Danio rerio ryr2b (Ryanodine receptor 2b (cardiac))

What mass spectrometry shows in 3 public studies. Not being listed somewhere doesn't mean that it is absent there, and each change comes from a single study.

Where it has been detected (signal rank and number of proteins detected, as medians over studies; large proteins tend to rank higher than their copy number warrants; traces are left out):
atrium [rank 270 of 5300 (1 study)]
ventricle [rank 310 of 5000 (1 study)]
heart [rank 350 of 1200 (1 study)]

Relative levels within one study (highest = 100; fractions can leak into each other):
fractions of heart ventricle: decellularized extracellular matrix 100, half-decellularized extracellular matrix 87

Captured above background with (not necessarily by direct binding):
fully decellularized vs native whole ventricles, in ventricles of adult zebrafish hearts: quantified only in fully decellularized (n=3)
half-decellularized vs native whole ventricles, in ventricles of adult zebrafish hearts: quantified only in half decellularized (n=3)